CTHT_0068290, Putative vacuolar protein sorting-associated protein, Chaetomium thermophilum [G0SH11]

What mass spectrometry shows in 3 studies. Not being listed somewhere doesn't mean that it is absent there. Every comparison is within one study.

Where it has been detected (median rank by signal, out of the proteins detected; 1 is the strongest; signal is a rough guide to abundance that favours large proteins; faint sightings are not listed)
mycelium; no. 960 of 3700 (1 study)
cultured cells; no. 1500 of 5000 (1 study)

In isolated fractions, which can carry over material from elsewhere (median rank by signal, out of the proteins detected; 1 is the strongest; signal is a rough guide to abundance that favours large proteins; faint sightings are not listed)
cultured cells, high-molecular-weight SEC fractions; no. 510 of 3000 (1 study)